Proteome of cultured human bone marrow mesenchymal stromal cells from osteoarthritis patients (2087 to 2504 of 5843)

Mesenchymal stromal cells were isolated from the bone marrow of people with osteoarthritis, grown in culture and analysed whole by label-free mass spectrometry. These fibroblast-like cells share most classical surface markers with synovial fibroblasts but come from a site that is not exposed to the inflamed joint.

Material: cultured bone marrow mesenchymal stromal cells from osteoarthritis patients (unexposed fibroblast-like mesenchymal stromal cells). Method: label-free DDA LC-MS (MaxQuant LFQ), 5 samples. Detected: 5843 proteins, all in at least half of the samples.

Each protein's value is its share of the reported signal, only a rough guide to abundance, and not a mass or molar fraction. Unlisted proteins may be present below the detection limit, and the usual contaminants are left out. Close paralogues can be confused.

rank	gene_name	protein	share (ppm)	detected_in
2087	TIGAR	Fructose-2,6-bisphosphatase TIGAR	40	5/5
2088	MEAK7	MTOR-associated protein MEAK7	40	5/5
2089	NCBP1	Nuclear cap-binding protein subunit 1	40	5/5
2090	POGLUT1	Protein O-glucosyltransferase 1	40	5/5
2091	RABGGTA	Geranylgeranyl transferase type-2 subunit alpha	40	5/5
2092	CTIF	CBP80/20-dependent translation initiation factor	40	5/5
2093	WASHC3	WASH complex subunit 3	40	4/5
2094	PPCS	Phosphopantothenate--cysteine ligase	40	5/5
2095	TNPO3	Transportin-3	40	5/5
2096	PRRC1	Protein PRRC1	40	5/5
2097	STXBP5	Syntaxin-binding protein 5	40	5/5
2098	TAX1BP3	Tax1-binding protein 3	39	5/5
2099	NUP50	Nuclear pore complex protein Nup50	39	5/5
2100	CUL1	Cullin-1	39	5/5
2101	NBEAL1	Neurobeachin-like protein 1	39	5/5
2102	H1-10	Histone H1.10	39	5/5
2103	NCEH1	Neutral cholesterol ester hydrolase 1	39	5/5
2104	GNPDA2	Glucosamine-6-phosphate deaminase 2	39	5/5
2105	SSRP1	FACT complex subunit SSRP1	39	5/5
2106	TOP2B	DNA topoisomerase 2-beta	39	5/5
2107	MICAL2	[F-actin]-monooxygenase MICAL2	39	5/5
2108	SYNPO	Synaptopodin	39	5/5
2109	PTRHD1	Putative peptidyl-tRNA hydrolase PTRHD1	39	5/5
2110	BOD1L1	Biorientation of chromosomes in cell division protein 1-like 1	39	5/5
2111	BUB3	Mitotic checkpoint protein BUB3	39	5/5
2112	PACS1	Phosphofurin acidic cluster sorting protein 1	39	5/5
2113	SDSL	Serine dehydratase-like	39	5/5
2114	PYCR3	Pyrroline-5-carboxylate reductase 3	39	5/5
2115	TRIO	Triple functional domain protein	39	5/5
2116	SEL1L	Protein sel-1 homolog 1	39	5/5
2117	ASMTL	Probable bifunctional dTTP/UTP pyrophosphatase/methyltransferase protein	39	5/5
2118	HNRNPH2	Heterogeneous nuclear ribonucleoprotein H2	39	5/5
2119	RABL6	Rab-like protein 6	39	5/5
2120	CHID1	Chitinase domain-containing protein 1	39	5/5
2121	VPS26B	Vacuolar protein sorting-associated protein 26B	38	5/5
2122	PTCD3	Small ribosomal subunit protein mS39	38	5/5
2123	HLA-C	HLA class I histocompatibility antigen, C alpha chain	38	5/5
2124	LZIC	Protein LZIC	38	5/5
2125	MBOAT7	Membrane-bound acylglycerophosphatidylinositol O-acyltransferase MBOAT7	38	5/5
2126	GMPR2	GMP reductase 2	38	5/5
2127	EHD3	EH domain-containing protein 3	38	5/5
2128	RRAS2	Ras-related protein R-Ras2	38	5/5
2129	PDZRN3	E3 ubiquitin-protein ligase PDZRN3	38	3/5
2130	PMVK	Phosphomevalonate kinase	38	5/5
2131	SUPT16H	FACT complex subunit SPT16	38	5/5
2132	GCC2	GRIP and coiled-coil domain-containing protein 2	38	5/5
2133	TBCEL	Tubulin-specific chaperone cofactor E-like protein	38	5/5
2134	MRPL44	Large ribosomal subunit protein mL44	38	5/5
2135	SYNC	Syncoilin	38	5/5
2136	GOSR2	Golgi SNAP receptor complex member 2	38	5/5
2137	ATP6V1F	V-type proton ATPase subunit F	38	5/5
2138	SAFB	Scaffold attachment factor B1	37	5/5
2139	ERLIN1	Erlin-1	37	5/5
2140	TCERG1	Transcription elongation regulator 1	37	5/5
2141	TBL1XR1	F-box-like/WD repeat-containing protein TBL1XR1	37	5/5
2142	CACYBP	Calcyclin-binding protein	37	5/5
2143	USP47	Ubiquitin carboxyl-terminal hydrolase 47	37	5/5
2144	NDUFC2/NDUFC2-KCTD14	NADH dehydrogenase [ubiquinone] 1 subunit C2	37	5/5
2145	TCIRG1	V-type proton ATPase 116 kDa subunit a 3	37	5/5
2146	SEPHS1	Selenide, water dikinase 1	37	5/5
2147	CYB5B	Cytochrome b5 type B	37	5/5
2148	IST1	IST1 homolog	37	5/5
2149	ABRAXAS2	BRISC complex subunit Abraxas 2	37	5/5
2150	CNPY4	Protein canopy homolog 4	37	5/5
2151	PLPP3	Phospholipid phosphatase 3	37	5/5
2152	VPS33A	Vacuolar protein sorting-associated protein 33A	37	5/5
2153	PPP3R1	Calcineurin subunit B type 1	37	5/5
2154	RABGAP1	Rab GTPase-activating protein 1	37	5/5
2155	SNRPA	U1 small nuclear ribonucleoprotein A	37	5/5
2156	MRPL37	Large ribosomal subunit protein mL37	37	5/5
2157	MRPS31	Small ribosomal subunit protein mS31	37	5/5
2158	PSIP1	PC4 and SFRS1-interacting protein	37	5/5
2159	RP2	Protein XRP2	37	5/5
2160	CTSL	Procathepsin L	37	5/5
2161	STX4	Syntaxin-4	37	5/5
2162	TOR1A	Torsin-1A	37	5/5
2163	ARPC5L	Actin-related protein 2/3 complex subunit 5-like protein	37	5/5
2164	SPCS3	Signal peptidase complex subunit 3	37	5/5
2165	AAK1	AP2-associated protein kinase 1	36	5/5
2166	NUP205	Nuclear pore complex protein Nup205	36	5/5
2167	ME3	NADP-dependent malic enzyme, mitochondrial	36	5/5
2168	VPS52	Vacuolar protein sorting-associated protein 52 homolog	36	5/5
2169	CISD1	CDGSH iron-sulfur domain-containing protein 1	36	5/5
2170	VTI1B	Vesicle transport through interaction with t-SNAREs homolog 1B	36	5/5
2171	VPS25	Vacuolar protein-sorting-associated protein 25	36	5/5
2172	WASH3P/WASH2P	Putative WAS protein family homolog 3	36	5/5
2173	CHORDC1	Cysteine and histidine-rich domain-containing protein 1	36	5/5
2174	LEMD3	Inner nuclear membrane protein Man1	36	5/5
2175	TRPV2	Transient receptor potential cation channel subfamily V member 2	36	5/5
2176	TCOF1	Treacle protein	36	5/5
2177	SRR	Serine racemase	36	5/5
2178	VPS16	Vacuolar protein sorting-associated protein 16 homolog	36	5/5
2179	MRPL1	Large ribosomal subunit protein uL1m	36	5/5
2180	MRPS27	Small ribosomal subunit protein mS27	36	5/5
2181	CSTF2	Cleavage stimulation factor subunit 2	36	5/5
2182	SGTA	Small glutamine-rich tetratricopeptide repeat-containing protein alpha	36	5/5
2183	UBFD1	Ubiquitin domain-containing protein UBFD1	36	5/5
2184	LIMS2	LIM and senescent cell antigen-like-containing domain protein 2	36	5/5
2185	SCFD2	Sec1 family domain-containing protein 2	36	5/5
2186	NECAP2	Adaptin ear-binding coat-associated protein 2	36	5/5
2187	DIAPH2	Protein diaphanous homolog 2	36	5/5
2188	VPS4A	Vacuolar protein sorting-associated protein 4A	36	5/5
2189	METAP2	Methionine aminopeptidase 2	36	5/5
2190	CDC42BPA	Serine/threonine-protein kinase MRCK alpha	36	5/5
2191	RMDN1	Regulator of microtubule dynamics protein 1	36	5/5
2192	EFHD2	EF-hand domain-containing protein D2	36	5/5
2193	SGCB	Beta-sarcoglycan	36	5/5
2194	STX8	Syntaxin-8	35	5/5
2195	XPO5	Exportin-5	35	5/5
2196	DTD1	D-aminoacyl-tRNA deacylase 1	35	5/5
2197	STUB1	E3 ubiquitin-protein ligase CHIP	35	5/5
2198	TNPO2	Transportin-2	35	5/5
2199	CDH11	Cadherin-11	35	5/5
2200	MFSD10	Major facilitator superfamily domain-containing protein 10	35	5/5
2201	NPC1	NPC intracellular cholesterol transporter 1	35	5/5
2202	STAT6	Signal transducer and activator of transcription 6	35	5/5
2203	SNAPIN	SNARE-associated protein Snapin	35	5/5
2204	PSMD10	26S proteasome non-ATPase regulatory subunit 10	35	5/5
2205	MICAL1	[F-actin]-monooxygenase MICAL1	35	5/5
2206	PDS5B	Sister chromatid cohesion protein PDS5 homolog B	35	5/5
2207	NFIX	Nuclear factor 1 X-type	35	5/5
2208	PNPT1	Polyribonucleotide nucleotidyltransferase 1, mitochondrial	35	5/5
2209	YARS2	Tyrosine--tRNA ligase, mitochondrial	35	5/5
2210	GLRX5	Glutaredoxin-related protein 5, mitochondrial	35	5/5
2211	COPS7A	COP9 signalosome complex subunit 7a	35	5/5
2212	DOK1	Docking protein 1	35	5/5
2213	HMGA1	High mobility group protein HMG-I/HMG-Y	35	5/5
2214	TMX2	Thioredoxin-related transmembrane protein 2	35	5/5
2215	CHMP4A	Charged multivesicular body protein 4A	35	5/5
2216	NAA10	N-alpha-acetyltransferase 10	35	5/5
2217	SERPINB8	Serpin B8	35	5/5
2218	RBM25	RNA-binding protein 25	35	5/5
2219	GM2A	Ganglioside GM2 activator	35	5/5
2220	PIK3C3	Phosphatidylinositol 3-kinase catalytic subunit type 3	34	5/5
2221	LSM4	U6 snRNA-associated Sm-like protein LSm4	34	5/5
2222	PRPF31	U4/U6 small nuclear ribonucleoprotein Prp31	34	5/5
2223	ARHGAP35	Rho GTPase-activating protein 35	34	5/5
2224	ISOC2	Isochorismatase domain-containing protein 2	34	5/5
2225	SPECC1	Cytospin-B	34	5/5
2226	LZTFL1	Leucine zipper transcription factor-like protein 1	34	5/5
2227	CAB39	Calcium-binding protein 39	34	5/5
2228	CNPY3	Protein canopy homolog 3	34	5/5
2229	CBX5	Chromobox protein homolog 5	34	5/5
2230	KDSR	3-ketodihydrosphingosine reductase	34	5/5
2231	NLRX1	NLR family member X1	34	5/5
2232	NPEPL1	Probable aminopeptidase NPEPL1	34	5/5
2233	SORD	Sorbitol dehydrogenase	34	5/5
2234	LAMTOR3	Ragulator complex protein LAMTOR3	34	5/5
2235	WDFY1	WD repeat and FYVE domain-containing protein 1	34	5/5
2236	NOL3	Nucleolar protein 3	34	5/5
2237	ENOPH1	Enolase-phosphatase E1	34	5/5
2238	RMDN3	Regulator of microtubule dynamics protein 3	34	5/5
2239	PLCG1	1-phosphatidylinositol 4,5-bisphosphate phosphodiesterase gamma-1	34	5/5
2240	MINPP1	Multiple inositol polyphosphate phosphatase 1	34	5/5
2241	LRRFIP2	Leucine-rich repeat flightless-interacting protein 2	34	5/5
2242	VPS53	Vacuolar protein sorting-associated protein 53 homolog	34	5/5
2243	SQSTM1	Sequestosome-1	34	5/5
2244	BCKDHA	2-oxoisovalerate dehydrogenase subunit alpha, mitochondrial	34	5/5
2245	USP39	Ubiquitin carboxyl-terminal hydrolase 39	34	5/5
2246	YES1	Tyrosine-protein kinase Yes	33	5/5
2247	RILPL1	RILP-like protein 1	33	5/5
2248	STAM2	Signal transducing adapter molecule 2	33	5/5
2249	PRSS23	Serine protease 23	33	5/5
2250	SNRPB/SNRPN	Small nuclear ribonucleoprotein-associated proteins B and B'	33	5/5
2251	DNAJC8	DnaJ homolog subfamily C member 8	33	5/5
2252	BABAM2	BRISC and BRCA1-A complex member 2	33	5/5
2253	SAMHD1	Deoxynucleoside triphosphate triphosphohydrolase SAMHD1	33	5/5
2254	PLCB3	1-phosphatidylinositol 4,5-bisphosphate phosphodiesterase beta-3	33	5/5
2255	OVCA2	Esterase OVCA2	33	5/5
2256	GOLPH3	Golgi phosphoprotein 3	33	5/5
2257	FMO3	Flavin-containing monooxygenase 3	33	5/5
2258	CEP250	Centrosome-associated protein CEP250	33	4/5
2259	KGD4	Alpha-ketoglutarate dehydrogenase component 4	33	5/5
2260	LSM6	U6 snRNA-associated Sm-like protein LSm6	33	5/5
2261	TST	Thiosulfate sulfurtransferase	33	5/5
2262	SMARCC2	SWI/SNF complex subunit SMARCC2	33	5/5
2263	NIPSNAP2	Protein NipSnap homolog 2	33	5/5
2264	ACAP2	Arf-GAP with coiled-coil, ANK repeat and PH domain-containing protein 2	33	5/5
2265	TMED1	Transmembrane emp24 domain-containing protein 1	33	5/5
2266	HDGFL2	Hepatoma-derived growth factor-related protein 2	33	5/5
2267	IFIT5	Interferon-induced protein with tetratricopeptide repeats 5	33	5/5
2268	SLC25A10	Mitochondrial dicarboxylate carrier	33	5/5
2269	AGFG1	Arf-GAP domain and FG repeat-containing protein 1	33	5/5
2270	ITPR3	Inositol 1,4,5-trisphosphate-gated calcium channel ITPR3	33	5/5
2271	SLC7A5	Large neutral amino acids transporter small subunit 1	33	5/5
2272	RAB5B	Ras-related protein Rab-5B	33	5/5
2273	HS1BP3	HCLS1-binding protein 3	33	5/5
2274	ARMCX2	Armadillo repeat-containing X-linked protein 2	33	5/5
2275	SNX17	Sorting nexin-17	33	5/5
2276	LGMN	Legumain	33	5/5
2277	TMEM33	Transmembrane protein 33	33	5/5
2278	PRPF4	U4/U6 small nuclear ribonucleoprotein Prp4	33	5/5
2279	YLPM1	YLP motif-containing protein 1	33	5/5
2280	COMMD3-BMI1	Polycomb complex protein BMI-1	33	5/5
2281	PIP4K2B	Phosphatidylinositol 5-phosphate 4-kinase type-2 beta	33	5/5
2282	POLA1	DNA polymerase alpha catalytic subunit	33	5/5
2283	NSDHL	Sterol-4-alpha-carboxylate 3-dehydrogenase, decarboxylating	33	5/5
2284	BBS9	Protein PTHB1	32	4/5
2285	DDX18	ATP-dependent RNA helicase DDX18	32	5/5
2286	DYNLL2	Dynein light chain 2, cytoplasmic	32	5/5
2287	PALS2	Protein PALS2	32	5/5
2288	TBC1D15	TBC1 domain family member 15	32	5/5
2289	PPP1R9B	Neurabin-2	32	5/5
2290	NUFIP2	FMR1-interacting protein NUFIP2	32	5/5
2291	CCDC80	Coiled-coil domain-containing protein 80	32	5/5
2292	CCDC93	Coiled-coil domain-containing protein 93	32	5/5
2293	PMPCB	Mitochondrial-processing peptidase subunit beta	32	5/5
2294	MPDU1	Mannose-P-dolichol utilization defect 1 protein	32	5/5
2295	CTHRC1	Collagen triple helix repeat-containing protein 1	32	5/5
2296	BCAT2	Branched-chain-amino-acid aminotransferase, mitochondrial	32	5/5
2297	SRSF10	Serine/arginine-rich splicing factor 10	32	5/5
2298	EXOC5	Exocyst complex component 5	32	5/5
2299	MAP2K4	Dual specificity mitogen-activated protein kinase kinase 4	32	5/5
2300	CUL4A	Cullin-4A	32	5/5
2301	WDR18	WD repeat-containing protein 18	32	5/5
2302	PRKAB2	5'-AMP-activated protein kinase subunit beta-2	32	5/5
2303	CRABP2	Cellular retinoic acid-binding protein 2	32	5/5
2304	NDUFB9	NADH dehydrogenase [ubiquinone] 1 beta subcomplex subunit 9	32	5/5
2305	SDC2	Syndecan-2	32	5/5
2306	SLC16A1	Monocarboxylate transporter 1	32	5/5
2307	POTEE	POTE ankyrin domain family member E	32	5/5
2308	ZRANB2	Zinc finger Ran-binding domain-containing protein 2	32	5/5
2309	MPDZ	Multiple PDZ domain protein	32	5/5
2310	SCRN2	Secernin-2	32	5/5
2311	TPBG	Trophoblast glycoprotein	32	5/5
2312	CSNK2A2	Casein kinase II subunit alpha'	32	5/5
2313	MPZL1	Myelin protein zero-like protein 1	32	5/5
2314	SLIRP	SRA stem-loop-interacting RNA-binding protein, mitochondrial	32	5/5
2315	TAF2	Transcription initiation factor TFIID subunit 2	32	4/5
2316	PYM1	Partner of Y14 and mago	32	5/5
2317	NDUFA7	NADH dehydrogenase [ubiquinone] 1 alpha subcomplex subunit 7	32	5/5
2318	DHX36	ATP-dependent DNA/RNA helicase DHX36	32	5/5
2319	LACTB	Serine beta-lactamase-like protein LACTB, mitochondrial	31	5/5
2320	MAN2B2	Epididymis-specific alpha-mannosidase	31	5/5
2321	UAP1L1	UDP-N-acetylhexosamine pyrophosphorylase-like protein 1	31	5/5
2322	NDUFS6	NADH dehydrogenase [ubiquinone] iron-sulfur protein 6, mitochondrial	31	5/5
2323	C8orf82	UPF0598 protein C8orf82	31	5/5
2324	GEMIN5	Gem-associated protein 5	31	5/5
2325	RPL36AL	Ribosomal protein eL42-like	31	5/5
2326	NOP2	28S rRNA (cytosine(4447)-C(5))-methyltransferase	31	5/5
2327	MCCC2	Methylcrotonoyl-CoA carboxylase beta chain, mitochondrial	31	5/5
2328	EHBP1L1	EH domain-binding protein 1-like protein 1	31	5/5
2329	UFSP2	Ufm1-specific protease 2	31	5/5
2330	NDUFB5	NADH dehydrogenase [ubiquinone] 1 beta subcomplex subunit 5, mitochondrial	31	5/5
2331	CALHM5	Calcium homeostasis modulator protein 5	31	5/5
2332	PBDC1	Protein PBDC1	31	5/5
2333	DNAJA3	DnaJ homolog subfamily A member 3, mitochondrial	31	5/5
2334	LOXL2	Lysyl oxidase homolog 2	31	5/5
2335	UBA5	Ubiquitin-like modifier-activating enzyme 5	31	5/5
2336	PTPN12	Tyrosine-protein phosphatase non-receptor type 12	31	5/5
2337	PRR14	Proline-rich protein 14	31	5/5
2338	GAMT	Guanidinoacetate N-methyltransferase	31	5/5
2339	DNAJC7	DnaJ homolog subfamily C member 7	31	5/5
2340	ABCF3	ATP-binding cassette sub-family F member 3	31	5/5
2341	ELOVL1	Very long chain fatty acid elongase 1	31	5/5
2342	CREG1	Protein CREG1	31	5/5
2343	MICALL2	MICAL-like protein 2	31	5/5
2344	ZNF207	BUB3-interacting and GLEBS motif-containing protein ZNF207	31	5/5
2345	BID	BH3-interacting domain death agonist	30	5/5
2346	UBE4A	Ubiquitin conjugation factor E4 A	30	5/5
2347	ARL2BP	ADP-ribosylation factor-like protein 2-binding protein	30	5/5
2348	KPNA2	Importin subunit alpha-1	30	5/5
2349	TBC1D13	TBC1 domain family member 13	30	5/5
2350	SRC	Proto-oncogene tyrosine-protein kinase Src	30	5/5
2351	SF3B4	Splicing factor 3B subunit 4	30	5/5
2352	NUP85	Nuclear pore complex protein Nup85	30	5/5
2353	MAPRE3	Microtubule-associated protein RP/EB family member 3	30	5/5
2354	OSBPL8	Oxysterol-binding protein-related protein 8	30	5/5
2355	TBK1	Serine/threonine-protein kinase TBK1	30	5/5
2356	AP2S1	AP-2 complex subunit sigma	30	5/5
2357	SLC44A1	Choline transporter-like protein 1	30	5/5
2358	GNG5	Guanine nucleotide-binding protein G(I)/G(S)/G(O) subunit gamma-5	30	5/5
2359	UBTF	Nucleolar transcription factor 1	30	5/5
2360	SHC1	SHC-transforming protein 1	30	5/5
2361	ARIH1	E3 ubiquitin-protein ligase ARIH1	30	5/5
2362	OSBPL1A	Oxysterol-binding protein-related protein 1	30	5/5
2363	ADAM9	Disintegrin and metalloproteinase domain-containing protein 9	30	5/5
2364	MRE11	Double-strand break repair protein MRE11	30	5/5
2365	NUP153	Nuclear pore complex protein Nup153	30	5/5
2366	TEX10	Testis-expressed protein 10	30	5/5
2367	TOMM40	Mitochondrial import receptor subunit TOM40 homolog	30	5/5
2368	CTNNA2	Catenin alpha-2	30	5/5
2369	PPP4R1	Serine/threonine-protein phosphatase 4 regulatory subunit 1	30	5/5
2370	PAAF1	Proteasomal ATPase-associated factor 1	30	5/5
2371	EBNA1BP2	Probable rRNA-processing protein EBP2	30	5/5
2372	EMC2	ER membrane protein complex subunit 2	30	5/5
2373	ACADSB	Short/branched chain specific acyl-CoA dehydrogenase, mitochondrial	30	5/5
2374	IPO11	Importin-11	30	5/5
2375	SCAMP1	Secretory carrier-associated membrane protein 1	29	5/5
2376	PREB	Guanine nucleotide-exchange factor SEC12	29	5/5
2377	EML3	Echinoderm microtubule-associated protein-like 3	29	5/5
2378	PDCD10	Programmed cell death protein 10	29	5/5
2379	PPIL3	Peptidyl-prolyl cis-trans isomerase-like 3	29	5/5
2380	COMMD2	COMM domain-containing protein 2	29	5/5
2381	QNG1	Queuosine 5'-phosphate N-glycosylase/hydrolase	29	5/5
2382	GUSB	Beta-glucuronidase	29	5/5
2383	SEPTIN5	Septin-5	29	5/5
2384	TIMM10	Mitochondrial import inner membrane translocase subunit Tim10	29	5/5
2385	MECP2	Methyl-CpG-binding protein 2	29	5/5
2386	SDCBP	Syntenin-1	29	5/5
2387	VPS51	Vacuolar protein sorting-associated protein 51 homolog	29	5/5
2388	PCNP	PEST proteolytic signal-containing nuclear protein	29	5/5
2389	VKORC1L1	vitamin-K-epoxide reductase (warfarin-sensitive)	29	5/5
2390	KRT18	Keratin, type I cytoskeletal 18	29	5/5
2391	NDUFAF2	NADH dehydrogenase [ubiquinone] 1 alpha subcomplex assembly factor 2	29	5/5
2392	PRPSAP1	Phosphoribosyl pyrophosphate synthase-associated protein 1	29	5/5
2393	MAPDA	N6-Methyl-AMP deaminase	29	5/5
2394	GTPBP4	GTP-binding protein 4	29	5/5
2395	SMARCA5	SWI/SNF-related matrix-associated actin-dependent regulator of chromatin subfamily A member 5	29	5/5
2396	GRIPAP1	GRIP1-associated protein 1	29	5/5
2397	DOHH	Deoxyhypusine hydroxylase	29	5/5
2398	TUBGCP2	Gamma-tubulin complex component 2	29	5/5
2399	TMEM126A	Transmembrane protein 126A	29	5/5
2400	ISCU	Iron-sulfur cluster assembly enzyme ISCU	29	5/5
2401	SAP18	Histone deacetylase complex subunit SAP18	29	5/5
2402	CYP51A1	Lanosterol 14-alpha demethylase	29	5/5
2403	COL16A1	Collagen alpha-1(XVI) chain	29	5/5
2404	ATAD1	Outer mitochondrial transmembrane helix translocase	29	5/5
2405	HSD17B11	Estradiol 17-beta-dehydrogenase 11	29	5/5
2406	TRMT10C	tRNA methyltransferase 10 homolog C	29	5/5
2407	LARS2	Leucine--tRNA ligase, mitochondrial	29	5/5
2408	UBE2H	Ubiquitin-conjugating enzyme E2 H	29	5/5
2409	DFFA	DNA fragmentation factor subunit alpha	29	5/5
2410	JPT2	Jupiter microtubule associated homolog 2	29	5/5
2411	GNL3	Guanine nucleotide-binding protein-like 3	29	5/5
2412	TPMT	Thiopurine S-methyltransferase	29	5/5
2413	NT5DC1	5'-nucleotidase domain-containing protein 1	29	5/5
2414	PCOLCE	Procollagen C-endopeptidase enhancer 1	29	5/5
2415	SCAMP2	Secretory carrier-associated membrane protein 2	29	5/5
2416	CDC73	Parafibromin	29	5/5
2417	FUCA2	Plasma alpha-L-fucosidase	29	5/5
2418	HM13	Signal peptide peptidase	29	5/5
2419	NDUFA2	NADH dehydrogenase [ubiquinone] 1 alpha subcomplex subunit 2	29	5/5
2420	RCC2	Protein RCC2	29	5/5
2421	JAK1	Tyrosine-protein kinase JAK1	29	5/5
2422	TPD52L1	Tumor protein D53	28	5/5
2423	RAB4A	Ras-related protein Rab-4A	28	5/5
2424	CASP3	Caspase-3	28	5/5
2425	SRSF11	Serine/arginine-rich splicing factor 11	28	5/5
2426	BCL2L2	Bcl-2-like protein 2	28	5/5
2427	PTP4A2	Protein tyrosine phosphatase type IVA 2	28	5/5
2428	CIAPIN1	Anamorsin	28	5/5
2429	AGA	N(4)-(beta-N-acetylglucosaminyl)-L-asparaginase	28	5/5
2430	FNDC3A	Fibronectin type-III domain-containing protein 3A	28	5/5
2431	PEX14	Peroxisomal membrane protein PEX14	28	5/5
2432	TOMM5	Mitochondrial import receptor subunit TOM5 homolog	28	5/5
2433	PDE12	2',5'-phosphodiesterase 12	28	5/5
2434	SLC2A1	Solute carrier family 2, facilitated glucose transporter member 1	28	5/5
2435	RDH14	Retinol dehydrogenase 14	28	5/5
2436	UBXN4	UBX domain-containing protein 4	28	5/5
2437	ASAP1	Arf-GAP with SH3 domain, ANK repeat and PH domain-containing protein 1	28	5/5
2438	BRCC3	Lys-63-specific deubiquitinase BRCC36	28	5/5
2439	NUMB	Protein numb homolog	28	5/5
2440	HNMT	Histamine N-methyltransferase	28	5/5
2441	COG3	Conserved oligomeric Golgi complex subunit 3	28	5/5
2442	FHIP2A	FHF complex subunit HOOK interacting protein 2A	28	5/5
2443	NASP	Nuclear autoantigenic sperm protein	28	5/5
2444	NUDCD3	NudC domain-containing protein 3	28	5/5
2445	ACY1	Aminoacylase-1	28	5/5
2446	ASPSCR1	Tether containing UBX domain for GLUT4	28	5/5
2447	CHD5	Chromodomain-helicase-DNA-binding protein 5	28	5/5
2448	LMF2	Lipase maturation factor 2	28	5/5
2449	PTRH2	Peptidyl-tRNA hydrolase 2, mitochondrial	28	5/5
2450	TTC1	Tetratricopeptide repeat protein 1	28	5/5
2451	B2M	Beta-2-microglobulin	28	5/5
2452	U2SURP	U2 snRNP-associated SURP motif-containing protein	28	5/5
2453	DCUN1D1	DCN1-like protein 1	28	5/5
2454	EIF2B2	Translation initiation factor eIF2B subunit beta	28	5/5
2455	SART1	U4/U6.U5 tri-snRNP-associated protein 1	28	5/5
2456	SLC39A14	Metal cation symporter ZIP14	28	5/5
2457	HSPA2	Heat shock-related 70 kDa protein 2	28	5/5
2458	M6PR	Cation-dependent mannose-6-phosphate receptor	28	5/5
2459	FTSJ3	pre-rRNA 2'-O-ribose RNA methyltransferase FTSJ3	28	5/5
2460	PLEKHF1	Pleckstrin homology domain-containing family F member 1	28	5/5
2461	GHITM	Growth hormone-inducible transmembrane protein	28	5/5
2462	RAB22A	Ras-related protein Rab-22A	28	5/5
2463	PHLDB2	Pleckstrin homology-like domain family B member 2	28	5/5
2464	PPT1	Palmitoyl-protein thioesterase 1	28	5/5
2465	BDH2	Dehydrogenase/reductase SDR family member 6	28	5/5
2466	SYNJ2BP-COX16	Cytochrome c oxidase assembly protein COX16 homolog, mitochondrial	27	5/5
2467	RPS4Y1	Small ribosomal subunit protein eS4, Y isoform 1	27	5/5
2468	OCRL	Inositol polyphosphate 5-phosphatase OCRL	27	5/5
2469	SEPTIN8	Septin-8	27	5/5
2470	CLPP	ATP-dependent Clp protease proteolytic subunit, mitochondrial	27	5/5
2471	LACTB2	Endoribonuclease LACTB2	27	5/5
2472	DDX23	Probable ATP-dependent RNA helicase DDX23	27	5/5
2473	LGALS3BP	Galectin-3-binding protein	27	5/5
2474	CPSF7	Cleavage and polyadenylation specificity factor subunit 7	27	5/5
2475	WDR11	WD repeat-containing protein 11	27	5/5
2476	ATXN2	Ataxin-2	27	5/5
2477	GSTM1	Glutathione S-transferase Mu 1	27	5/5
2478	NUCKS1	Nuclear ubiquitous casein and cyclin-dependent kinase substrate 1	27	5/5
2479	DCTD	Deoxycytidylate deaminase	27	5/5
2480	TPST1	Protein-tyrosine sulfotransferase 1	27	5/5
2481	MPC2	Mitochondrial pyruvate carrier 2	27	5/5
2482	CD248	Endosialin	27	5/5
2483	AGO1	Protein argonaute-1	27	5/5
2484	WASL	Actin nucleation-promoting factor WASL	27	5/5
2485	FOCAD	Focadhesin	27	5/5
2486	SARS2	Serine--tRNA ligase, mitochondrial	27	5/5
2487	PDP1	[Pyruvate dehydrogenase [acetyl-transferring]]-phosphatase 1, mitochondrial	27	5/5
2488	PKD2	Polycystin-2	27	5/5
2489	SMAD3	Mothers against decapentaplegic homolog 3	27	5/5
2490	LTBP2	Latent-transforming growth factor beta-binding protein 2	27	5/5
2491	MIA2	Melanoma inhibitory activity protein 2	27	5/5
2492	HEATR1	HEAT repeat-containing protein 1	27	5/5
2493	GAS6	Growth arrest-specific protein 6	27	5/5
2494	UCHL5	Ubiquitin carboxyl-terminal hydrolase isozyme L5	27	5/5
2495	KLC2	Kinesin light chain 2	27	5/5
2496	EML2	Echinoderm microtubule-associated protein-like 2	27	5/5
2497	EIF2B5	Translation initiation factor eIF2B subunit epsilon	27	5/5
2498	SDF2	Stromal cell-derived factor 2	27	5/5
2499	NUP35	Nucleoporin NUP35	27	5/5
2500	COX17	Cytochrome c oxidase copper chaperone	27	5/5
2501	RPL37A	Large ribosomal subunit protein eL43	27	5/5
2502	ADAM10	Disintegrin and metalloproteinase domain-containing protein 10	27	5/5
2503	HDAC7	Histone deacetylase 7	27	5/5
2504	PPIL1	Peptidyl-prolyl cis-trans isomerase-like 1	27	5/5